== Trypanosoma cruzi RPL18 (Large ribosomal subunit protein eL18) ==

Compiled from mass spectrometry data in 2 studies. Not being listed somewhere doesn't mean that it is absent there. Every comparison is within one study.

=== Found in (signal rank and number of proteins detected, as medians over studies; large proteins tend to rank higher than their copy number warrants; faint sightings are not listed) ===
epimastigotes | #160 of 7500 (1 study)
cultured cells | #120 of 1900 (1 study)
cultured cells | #130 of 1900 (1 study)
amastigotes | #290 of 4700 (1 study)
trypomastigotes | #540 of 3400 (1 study)

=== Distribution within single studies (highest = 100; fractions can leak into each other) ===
epimastigotes 100, amastigotes 42, trypomastigotes 26

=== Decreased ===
amastigote vs epimastigote stage — Trypanosoma cruzi CL Brener parasites — 2.4x (n=8)